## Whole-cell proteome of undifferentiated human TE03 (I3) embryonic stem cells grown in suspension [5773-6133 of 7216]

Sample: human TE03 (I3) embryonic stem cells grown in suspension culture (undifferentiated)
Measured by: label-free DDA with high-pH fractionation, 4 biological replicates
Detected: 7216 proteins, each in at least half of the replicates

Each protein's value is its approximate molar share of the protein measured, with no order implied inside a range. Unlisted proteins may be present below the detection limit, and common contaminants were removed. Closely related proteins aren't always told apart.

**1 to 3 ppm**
gene,accession,name
ABHD18,Q0P651,Protein ABHD18
ACACB,O00763,Acetyl-CoA carboxylase 2
ACSS2,Q9NR19,"Acetyl-coenzyme A synthetase, cytoplasmic"
ACTR3B,Q9P1U1,Actin-related protein 3B
ADGRV1,Q8WXG9,Adhesion G-protein coupled receptor V1
AEBP2,Q6ZN18,Zinc finger protein AEBP2
AJUBA,Q96IF1,LIM domain-containing protein ajuba
AKAP10,O43572,"A-kinase anchor protein 10, mitochondrial"
AKAP9,Q99996,A-kinase anchor protein 9
ALKBH1,Q13686,Nucleic acid dioxygenase ALKBH1
ALS2,Q96Q42,Alsin
AMACR,Q9UHK6,Alpha-methylacyl-CoA racemase
AMD1,P17707,S-adenosylmethionine decarboxylase proenzyme
ANKRD13A,Q8IZ07,Ankyrin repeat domain-containing protein 13A
AP4B1,Q9Y6B7,AP-4 complex subunit beta-1
APOBEC3D/APOBEC3B,Q96AK3,DNA dC->dU-editing enzyme APOBEC-3D
APOBEC3F,Q8IUX4,DNA dC->dU-editing enzyme APOBEC-3F
APOL2,Q9BQE5,Apolipoprotein L2
ARHGAP11A,Q6P4F7,Rho GTPase-activating protein 11A
ARHGAP19,Q14CB8,Rho GTPase-activating protein 19
ARHGEF12,Q9NZN5,Rho guanine nucleotide exchange factor 12
ARHGEF5,Q12774,Rho guanine nucleotide exchange factor 5
ARHGEF9,O43307,Rho guanine nucleotide exchange factor 9
ARID4B,Q4LE39,AT-rich interactive domain-containing protein 4B
ARK2N,Q96B23,Protein ARK2N
ARSA,P15289,Arylsulfatase A
ATAD2B,Q9ULI0,ATPase family AAA domain-containing protein 2B
ATG4A,Q8WYN0,Cysteine protease ATG4A
ATG4C,Q96DT6,Cysteine protease ATG4C
ATP11A,P98196,Phospholipid-transporting ATPase IH
ATP1A3,P13637,Sodium/potassium-transporting ATPase subunit alpha-3
ATP2A3,Q93084,Sarcoplasmic/endoplasmic reticulum calcium ATPase 3
ATP6V0A2,Q9Y487,V-type proton ATPase 116 kDa subunit a 2
AURKC,Q9UQB9,Aurora kinase C
AUTS2,Q8WXX7,Autism susceptibility gene 2 protein
BCAS3,Q9H6U6,BCAS3 microtubule associated cell migration factor
BCL2L12,Q9HB09,Bcl-2-like protein 12
BCL7B,Q9BQE9,B-cell CLL/lymphoma 7 protein family member B
BCOR,Q6W2J9,BCL-6 corepressor
BIN3,Q9NQY0,Bridging integrator 3
BRAF,P15056,Serine/threonine-protein kinase B-raf
BRD9,Q9H8M2,Bromodomain-containing protein 9
BRWD3,Q6RI45,Bromodomain and WD repeat-containing protein 3
CADPS,Q9ULU8,Calcium-dependent secretion activator 1
CAMSAP1,Q5T5Y3,Calmodulin-regulated spectrin-associated protein 1
CASP2,P42575,Caspase-2
CASP7,P55210,Caspase-7
CCDC14,Q49A88,Coiled-coil domain-containing protein 14
CCDC88A,Q3V6T2,Girdin
CCDC90B,Q9GZT6,"Coiled-coil domain-containing protein 90B, mitochondrial"
CCN1,O00622,CCN family member 1
CCND2,P30279,G1/S-specific cyclin-D2
CDC6,Q99741,Cell division control protein 6 homolog
CDK5RAP2,Q96SN8,CDK5 regulatory subunit-associated protein 2
CDR2,Q01850,Cerebellar degeneration-related protein 2
CENPI,Q92674,Centromere protein I
CEP170B,Q9Y4F5,Centrosomal protein of 170 kDa protein B
CEP192,Q8TEP8,Centrosomal protein of 192 kDa
CEP85L,Q5SZL2,Centrosomal protein of 85 kDa-like
CERS1,P27544,Ceramide synthase 1
CHML,P26374,Rab proteins geranylgeranyltransferase component A 2
CHMP4C,Q96CF2,Charged multivesicular body protein 4c
CINP,Q9BW66,Cyclin-dependent kinase 2-interacting protein
CLCN5/CLCN4,P51795,H(+)/Cl(-) exchange transporter 5
CLK2,P49760,Dual specificity protein kinase CLK2
CLK4,Q9HAZ1,Dual specificity protein kinase CLK4
CNTNAP3B/CNTNAP3,Q96NU0,Contactin-associated protein-like 3B
COBL,O75128,Protein cordon-bleu
COMMD3,Q9UBI1,COMM domain-containing protein 3
COMTD1,Q86VU5,Catechol O-methyltransferase domain-containing protein 1
CORO2B,Q9UQ03,Coronin-2B
CRAT,P43155,Carnitine O-acetyltransferase
CRTC2,Q53ET0,CREB-regulated transcription coactivator 2
CTSH,P09668,Pro-cathepsin H
CYB561,P49447,Transmembrane ascorbate-dependent reductase CYB561
CYB5R4,Q7L1T6,Cytochrome b5 reductase 4
CYLD,Q9NQC7,Ubiquitin carboxyl-terminal hydrolase CYLD
DAB2IP,Q5VWQ8,Disabled homolog 2-interacting protein
DDR1,Q08345,Epithelial discoidin domain-containing receptor 1
DGCR8,Q8WYQ5,Microprocessor complex subunit DGCR8
DLEU7,Q6UYE1,Leukemia-associated protein 7
DNAJA4,Q8WW22,DnaJ homolog subfamily A member 4
DNMBP,Q6XZF7,Dynamin-binding protein
DOCK4,Q8N1I0,Dedicator of cytokinesis protein 4
DPH2,Q9BQC3,2-(3-amino-3-carboxypropyl)histidine synthase subunit 2
DPYSL4,O14531,Dihydropyrimidinase-related protein 4
DVL3,Q92997,Segment polarity protein dishevelled homolog DVL-3
DYRK1A,Q13627,Dual specificity tyrosine-phosphorylation-regulated kinase 1A
EFEMP1,Q12805,EGF-containing fibulin-like extracellular matrix protein 1
EFHD1,Q9BUP0,EF-hand domain-containing protein D1
ELL,P55199,RNA polymerase II elongation factor ELL
ELMO1,Q92556,Engulfment and cell motility protein 1
EMB,Q6PCB8,Embigin
ENOSF1,Q7L5Y1,Mitochondrial enolase superfamily member 1
EPG5,Q9HCE0,Ectopic P granules protein 5 homolog
ERBB2,P04626,Receptor tyrosine-protein kinase erbB-2
ERRFI1,Q9UJM3,ERBB receptor feedback inhibitor 1
ERVK-24/ERVK-8/ERVK-6/…,P63145,Endogenous retrovirus group K member 24 Gag polyprotein
ESCO2,Q56NI9,N-acetyltransferase ESCO2
FAM111B,Q6SJ93,Serine protease FAM111B
FAM120C,Q9NX05,Constitutive coactivator of PPAR-gamma-like protein 2
FAM83H,Q6ZRV2,Protein FAM83H
FAM8A1,Q9UBU6,Protein FAM8A1
FAT1,Q14517,Protocadherin Fat 1
FBXL4,Q9UKA2,F-box/LRR-repeat protein 4
FBXO38,Q6PIJ6,F-box only protein 38
FCF1,Q9Y324,rRNA-processing protein FCF1 homolog
FCHO2,Q0JRZ9,F-BAR domain only protein 2
FER,P16591,Tyrosine-protein kinase Fer
FOXH1,O75593,Forkhead box protein H1
FREM2,Q5SZK8,FRAS1-related extracellular matrix protein 2
FZD7,O75084,Frizzled-7
GALC,P54803,Galactocerebrosidase
GALNT17,Q6IS24,Polypeptide N-acetylgalactosaminyltransferase 17
GBA2,Q9HCG7,Non-lysosomal glucosylceramidase
GDAP2,Q9NXN4,Ganglioside-induced differentiation-associated protein 2
GGT7,Q9UJ14,Glutathione hydrolase 7
GNB1L,Q9BYB4,Guanine nucleotide-binding protein subunit beta-like protein 1
GNPTAB,Q3T906,N-acetylglucosamine-1-phosphotransferase subunits alpha/beta
GPN2,Q9H9Y4,GPN-loop GTPase 2
GPRASP2,Q96D09,G-protein coupled receptor-associated sorting protein 2
GPRC5B,Q9NZH0,G-protein coupled receptor family C group 5 member B
GTPBP3,Q969Y2,"5-taurinomethyluridine-[tRNA] synthase subunit GTPB3, mitochondrial"
H6PD,O95479,GDH/6PGL endoplasmic bifunctional protein
HDAC4,P56524,Histone deacetylase 4
HECTD3,Q5T447,E3 ubiquitin-protein ligase HECTD3
HEXIM2,Q96MH2,Protein HEXIM2
HID1,Q8IV36,Protein HID1
HPDL,Q96IR7,4-hydroxyphenylpyruvate dioxygenase-like protein
HPS3,Q969F9,BLOC-2 complex member HPS3
HSF5,Q4G112,Heat shock factor protein 5
IBTK,Q9P2D0,Inhibitor of Bruton tyrosine kinase
ICE2,Q659A1,Little elongation complex subunit 2
IFI16,Q16666,Gamma-interferon-inducible protein 16
IFRD1,O00458,Interferon-related developmental regulator 1
IFT74,Q96LB3,Intraflagellar transport protein 74 homolog
IFT81,Q8WYA0,Intraflagellar transport protein 81 homolog
IGF1R,P08069,Insulin-like growth factor 1 receptor
IGFBPL1,Q8WX77,Insulin-like growth factor-binding protein-like 1
INPP5F,Q9Y2H2,Phosphatidylinositide phosphatase SAC2
IRS1,P35568,Insulin receptor substrate 1
ISY1,Q9ULR0,Pre-mRNA-splicing factor ISY1 homolog
ITFG1,Q8TB96,T-cell immunomodulatory protein
ITFG2,Q969R8,KICSTOR complex protein ITFG2
ITGA2,P17301,Integrin alpha-2
ITPKC,Q96DU7,Inositol-trisphosphate 3-kinase C
ITSN2,Q9NZM3,Intersectin-2
KAT14,Q9H8E8,Cysteine-rich protein 2-binding protein
KCTD14,Q9BQ13,BTB/POZ domain-containing protein KCTD14
KCTD2,Q14681,BTB/POZ domain-containing protein KCTD2
KCTD9,Q7L273,BTB/POZ domain-containing protein KCTD9
KDM3A,Q9Y4C1,Lysine-specific demethylase 3A
KDM4B,O94953,Lysine-specific demethylase 4B
KDM5C,P41229,Lysine-specific demethylase 5C
KDM6A,O15550,Lysine-specific demethylase 6A
KHNYN,O15037,Protein KHNYN
KIF1C,O43896,Kinesin-like protein KIF1C
KIRREL1,Q96J84,Kin of IRRE-like protein 1
KMT2D,O14686,Histone-lysine N-methyltransferase 2D
L3MBTL3,Q96JM7,Lethal(3)malignant brain tumor-like protein 3
LATS1/LATS2,O95835,Serine/threonine-protein kinase LATS1
LCP1,P13796,Plastin-2
LENG9,Q96B70,Leukocyte receptor cluster member 9
LIMK2,B5MC51,Protein phosphatase 1 regulatory subunit 14
LINGO1,Q96FE5,Leucine-rich repeat and immunoglobulin-like domain-containing nogo receptor-interacting protein 1
LMF2,Q9BU23,Lipase maturation factor 2
LNPEP,Q9UIQ6,Leucyl-cystinyl aminopeptidase
LONP2,Q86WA8,"Lon protease homolog 2, peroxisomal"
LRCH1,Q9Y2L9,Leucine-rich repeat and calponin homology domain-containing protein 1
LRP8,Q14114,Low-density lipoprotein receptor-related protein 8
LTBP1,Q14766,Latent-transforming growth factor beta-binding protein 1
MACC1,Q6ZN28,Metastasis-associated in colon cancer protein 1
MACO1,Q8N5G2,Macoilin
MAP4K1,Q92918,Mitogen-activated protein kinase kinase kinase kinase 1
MAP4K5,Q9Y4K4,Mitogen-activated protein kinase kinase kinase kinase 5
MARCHF7,Q9H992,E3 ubiquitin-protein ligase MARCHF7
MCEE,Q96PE7,"Methylmalonyl-CoA epimerase, mitochondrial"
MED19,A0JLT2,Mediator of RNA polymerase II transcription subunit 19
MED7,O43513,Mediator of RNA polymerase II transcription subunit 7
MFSD5,Q6N075,Molybdate-anion transporter
MICALL1,Q8N3F8,MICAL-like protein 1
MIER3,Q7Z3K6,Mesoderm induction early response protein 3
MMAA,Q8IVH4,"Methylmalonic aciduria type A protein, mitochondrial"
MRNIP,Q6NTE8,MRN complex-interacting protein
MRTFB,Q9ULH7,Myocardin-related transcription factor B
MTIF3,Q9H2K0,"Translation initiation factor IF-3, mitochondrial"
MTRF1,O75570,"Peptide chain release factor 1, mitochondrial"
MYO9B,Q13459,Unconventional myosin-IXb
NAT1,P18440,Arylamine N-acetyltransferase 1
NCOA4,Q13772,Nuclear receptor coactivator 4
NEK4,P51957,Serine/threonine-protein kinase Nek4
NFKB1,P19838,Nuclear factor NF-kappa-B p105 subunit
NGFR,P08138,Tumor necrosis factor receptor superfamily member 16
NISCH,Q9Y2I1,Nischarin
NLRX1,Q86UT6,NLR family member X1
NME6,O75414,Nucleoside diphosphate kinase 6
NOL8,Q76FK4,Nucleolar protein 8
NOS1AP,O75052,Carboxyl-terminal PDZ ligand of neuronal nitric oxide synthase protein
NOVA2,Q9UNW9,RNA-binding protein Nova-2
NSD2,O96028,Histone-lysine N-methyltransferase NSD2
NSD3,Q9BZ95,Histone-lysine N-methyltransferase NSD3
NSMAF,Q92636,Protein FAN
NUDT16,Q96DE0,U8 snoRNA-decapping enzyme
NUMBL,Q9Y6R0,Numb-like protein
OMA1,Q96E52,"Metalloendopeptidase OMA1, mitochondrial"
OSBPL3,Q9H4L5,Oxysterol-binding protein-related protein 3
OSBPL5,Q9H0X9,Oxysterol-binding protein-related protein 5
OTUD7B,Q6GQQ9,OTU domain-containing protein 7B
PANX1,Q96RD7,Pannexin-1
PCDH11X/PCDH11Y,Q9BZA7,Protocadherin-11 X-linked
PCIF1,Q9H4Z3,mRNA (2'-O-methyladenosine-N(6)-)-methyltransferase
PCOLCE,Q15113,Procollagen C-endopeptidase enhancer 1
PDK2,Q15119,"[Pyruvate dehydrogenase (acetyl-transferring)] kinase isozyme 2, mitochondrial"
PDSS2,Q86YH6,All trans-polyprenyl-diphosphate synthase PDSS2
PEX1,O43933,Peroxisomal ATPase PEX1
PEX11G,Q96HA9,Peroxisomal membrane protein 11C
PEX12,O00623,Peroxisome assembly protein 12
PEX13,Q92968,Peroxisomal membrane protein PEX13
PFKFB4,Q16877,"6-phosphofructo-2-kinase/fructose-2,6-bisphosphatase 4"
PGS1,Q32NB8,"CDP-diacylglycerol--glycerol-3-phosphate 3-phosphatidyltransferase, mitochondrial"
PHF12,Q96QT6,PHD finger protein 12
PIGO,Q8TEQ8,"GPI ethanolamine phosphate transferase 3, catalytic subunit"
PIK3R2,O00459,Phosphatidylinositol 3-kinase regulatory subunit beta
PKIA,P61925,cAMP-dependent protein kinase inhibitor alpha
PLCH1,Q4KWH8,"1-phosphatidylinositol 4,5-bisphosphate phosphodiesterase eta-1"
PLEKHA1,Q9HB21,Pleckstrin homology domain-containing family A member 1
PLEKHG3,A1L390,Pleckstrin homology domain-containing family G member 3
PLEKHG4,Q58EX7,Puratrophin-1
PLEKHG4B,Q96PX9,Pleckstrin homology domain-containing family G member 4B
PNISR,Q8TF01,Arginine/serine-rich protein PNISR
POLG,P54098,DNA polymerase subunit gamma-1
POLG2,Q9UHN1,DNA polymerase subunit gamma-2
PPFIBP1,Q86W92,Liprin-beta-1
PPL,O60437,Periplakin
PPP1R12C,Q9BZL4,Protein phosphatase 1 regulatory subunit 12C
PPP1R13L,Q8WUF5,RelA-associated inhibitor
PPP1R37,O75864,Protein phosphatase 1 regulatory subunit 37
PPRC1,Q5VV67,Peroxisome proliferator-activated receptor gamma coactivator-related protein 1
PREX2,Q70Z35,"Phosphatidylinositol 3,4,5-trisphosphate-dependent Rac exchanger 2 protein"
PTPN14,Q15678,Tyrosine-protein phosphatase non-receptor type 14
PTPRG,P23470,Receptor-type tyrosine-protein phosphatase gamma
QSOX1,O00391,Sulfhydryl oxidase 1
R3HDM1,Q15032,R3H domain-containing protein 1
RAB11FIP2,Q7L804,Rab11 family-interacting protein 2
RAB3IL1,Q8TBN0,Guanine nucleotide exchange factor for Rab-3A
RABEP1,Q15276,Rab GTPase-binding effector protein 1
RABGEF1,Q9UJ41,Rab5 GDP/GTP exchange factor
RAD54L2,Q9Y4B4,Helicase ARIP4
RAPH1,Q70E73,Ras-associated and pleckstrin homology domains-containing protein 1
RASAL2,Q9UJF2,Ras GTPase-activating protein nGAP
RBKS,Q9H477,Ribokinase
RBM15B,Q8NDT2,Putative RNA-binding protein 15B
RBM41,Q96IZ5,RNA-binding protein 41
RBM4B,Q9BQ04,RNA-binding protein 4B
RELB,Q01201,Transcription factor RelB
RERE,Q9P2R6,Arginine-glutamic acid dipeptide repeats protein
RETSAT,Q6NUM9,"All-trans-retinol 13,14-reductase"
RFX3/RFX2,P48380,Transcription factor RFX3
RMI1,Q9H9A7,RecQ-mediated genome instability protein 1
RNF167,Q9H6Y7,E3 ubiquitin-protein ligase RNF167
RNFT2,Q96EX2,E3 ubiquitin-protein ligase RNFT2
RPF1,Q9H9Y2,Ribosome production factor 1
RPS6KB2,Q9UBS0,Ribosomal protein S6 kinase beta-2
RUNDC1,Q96C34,RUN domain-containing protein 1
RXRB,P28702,Retinoic acid receptor RXR-beta
SASS6,Q6UVJ0,Spindle assembly abnormal protein 6 homolog
SCARB1,Q8WTV0,Scavenger receptor class B member 1
SDHAF2,Q9NX18,"Succinate dehydrogenase assembly factor 2, mitochondrial"
SEL1L,Q9UBV2,Protein sel-1 homolog 1
SEMA4B,Q9NPR2,Semaphorin-4B
SEMA4D,Q92854,Semaphorin-4D
SENP2,Q9HC62,Sentrin-specific protease 2
SFSWAP,Q12872,"Splicing factor, suppressor of white-apricot homolog"
SH2D4A,Q9H788,SH2 domain-containing protein 4A
SH3D19,Q5HYK7,SH3 domain-containing protein 19
SH3GL3,Q99963,Endophilin-A3
SHPRH,Q149N8,E3 ubiquitin-protein ligase SHPRH
SIGIRR,Q6IA17,Single Ig IL-1-related receptor
SIPA1L1,O43166,Signal-induced proliferation-associated 1-like protein 1
SIX5,Q8N196,Homeobox protein SIX5
SLC20A1,Q8WUM9,Sodium-dependent phosphate transporter 1
SLC20A2,Q08357,Sodium-dependent phosphate transporter 2
SLC25A40,Q8TBP6,Mitochondrial glutathione transporter SLC25A40
SLC26A11,Q86WA9,Sodium-independent sulfate anion transporter
SLC44A2,Q8IWA5,Choline transporter-like protein 2
SLC9A7,Q96T83,Sodium/hydrogen exchanger 7
SMAD3,P84022,Mothers against decapentaplegic homolog 3
SMAP2,Q8WU79,Stromal membrane-associated protein 2
SMARCAL1,Q9NZC9,SWI/SNF-related matrix-associated actin-dependent regulator of chromatin subfamily A-like protein 1
SMC1B,Q8NDV3,Structural maintenance of chromosomes protein 1B
SMG5,Q9UPR3,Nonsense-mediated mRNA decay factor SMG5
SNX7,Q9UNH6,Sorting nexin-7
SOCS2,O14508,Suppressor of cytokine signaling 2
SORBS2,O94875,Sorbin and SH3 domain-containing protein 2
SPEN,Q96T58,Msx2-interacting protein
SRCAP,Q6ZRS2,Helicase SRCAP
STX2,P32856,Syntaxin-2
STXBP1,P61764,Syntaxin-binding protein 1
SUCO,Q9UBS9,SUN domain-containing ossification factor
SVIL,O95425,Supervillin
SYNE4,Q8N205,Nesprin-4
SYT2,Q8N9I0,Synaptotagmin-2
TAB3,Q8N5C8,TGF-beta-activated kinase 1 and MAP3K7-binding protein 3
TAF1C,Q15572,TATA box-binding protein-associated factor RNA polymerase I subunit C
TAP2,Q03519,Antigen peptide transporter 2
TBCK,Q8TEA7,TBC domain-containing protein kinase-like protein
TCAF1,Q9Y4C2,TRPM8 channel-associated factor 1
TCP11L1,Q9NUJ3,T-complex protein 11-like protein 1
TDRKH,Q9Y2W6,Tudor and KH domain-containing protein
TENT2,Q6PIY7,Poly(A) RNA polymerase GLD2
TGIF1,Q15583,Homeobox protein TGIF1
THAP12,O43422,52 kDa repressor of the inhibitor of the protein kinase
THAP9,Q9H5L6,DNA transposase THAP9
TIMM17A,Q99595,Mitochondrial import inner membrane translocase subunit Tim17-A
TINF2,Q9BSI4,TERF1-interacting nuclear factor 2
TLK1,Q9UKI8,Serine/threonine-protein kinase tousled-like 1
TPK1,Q9H3S4,Thiamine pyrophosphokinase 1
TRABD,Q9H4I3,TraB domain-containing protein
TRIM5,Q9C035,Tripartite motif-containing protein 5
TRIM59,Q8IWR1,Tripartite motif-containing protein 59
TRMT10A,Q8TBZ6,tRNA methyltransferase 10 homolog A
TRMT61B,Q9BVS5,"tRNA (adenine(58)-N(1))-methyltransferase, mitochondrial"
TRPT1,Q86TN4,tRNA 2'-phosphotransferase 1
TSEN2,Q8NCE0,tRNA-splicing endonuclease subunit Sen2
TSTD2,Q5T7W7,Thiosulfate sulfurtransferase/rhodanese-like domain-containing protein 2
TTF1,Q15361,Transcription termination factor 1
TUBGCP6,Q96RT7,Gamma-tubulin complex component 6
TXNIP,Q9H3M7,Thioredoxin-interacting protein
TYSND1,Q2T9J0,Peroxisomal leader peptide-processing protease
UAP1,Q16222,UDP-N-acetylhexosamine pyrophosphorylase
UBR3,Q6ZT12,E3 ubiquitin-protein ligase UBR3
UBXN2A,P68543,UBX domain-containing protein 2A
UGCG,Q16739,Ceramide glucosyltransferase
UHRF2,Q96PU4,E3 ubiquitin-protein ligase UHRF2
UIMC1,Q96RL1,BRCA1-A complex subunit RAP80
VANGL1,Q8TAA9,Vang-like protein 1
VPS50,Q96JG6,Syndetin
VPS8,Q8N3P4,Vacuolar protein sorting-associated protein 8 homolog
VSIG10,Q8N0Z9,V-set and immunoglobulin domain-containing protein 10
WDR54,Q9H977,WD repeat-containing protein 54
WDR83,Q9BRX9,WD repeat domain-containing protein 83
WRAP73,Q9P2S5,WD repeat-containing protein WRAP73
YAE1,Q9NRH1,Protein YAE1 homolog
YEATS2,Q9ULM3,YEATS domain-containing protein 2
ZBED5,Q49AG3,Zinc finger BED domain-containing protein 5
ZCCHC4,Q9H5U6,rRNA N(6)-adenosine-methyltransferase ZCCHC4
ZDHHC5,Q9C0B5,Palmitoyltransferase ZDHHC5
ZFYVE1,Q9HBF4,Zinc finger FYVE domain-containing protein 1
ZHX2,Q9Y6X8,Zinc fingers and homeoboxes protein 2
ZNF148,Q9UQR1,Zinc finger protein 148
ZNF268,F5H848,Zinc finger protein 268
ZNF292,O60281,Zinc finger protein 292
ZNF425,Q6IV72,Zinc finger protein 425
ZNF444,Q8N0Y2,Zinc finger protein 444
ZNF496,Q96IT1,Zinc finger protein 496
ZNF516,Q92618,Zinc finger protein 516
ZNF589,Q86UQ0,Zinc finger protein 589
ZNF608,Q9ULD9,Zinc finger protein 608
ZNF644,Q9H582,Zinc finger protein 644
ZNF768,Q9H5H4,Zinc finger protein 768
ZNF8,P17098,Zinc finger protein 8